**Oryza sativa Os09g0497400 (ER membrane protein complex subunit 3) [A0A0P0XQ17]**

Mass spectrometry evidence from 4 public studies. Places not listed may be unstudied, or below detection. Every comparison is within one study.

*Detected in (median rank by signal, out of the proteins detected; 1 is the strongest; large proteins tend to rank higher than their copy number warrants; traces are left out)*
seed — rank 2200 of 6000 (1 study)
leaf — rank 2900 of 7500 (3 studies, 1800 to 3300)
shoot — rank 2700 of 4300 (1 study)
shoot (Oryza sativa with Rhizoctonia solani) — rank 2700 of 4300 (1 study)